**Peptidylprolyl isomerase (FKBP8), Chlorocebus sabaeus [A0A0D9QZ65]**

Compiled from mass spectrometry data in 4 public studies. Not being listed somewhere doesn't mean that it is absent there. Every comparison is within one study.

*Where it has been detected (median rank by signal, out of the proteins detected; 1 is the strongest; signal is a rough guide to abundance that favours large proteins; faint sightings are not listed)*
COS-7 cells: #1700 of 7900 (1 study)
Vero E6 cells: #2700 of 5100 (2 studies, 2400 to 3100)
Vero E6 cells (Chlorocebus sabaeus with Severe acute respiratory syndrome coronavirus 2): #2800 of 4400 (3 studies, 1800 to 3700)

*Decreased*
SARS-CoV-2 infection (24 h) vs mock, in Vero E6 African green monkey kidney cells: 1.3x (n=3)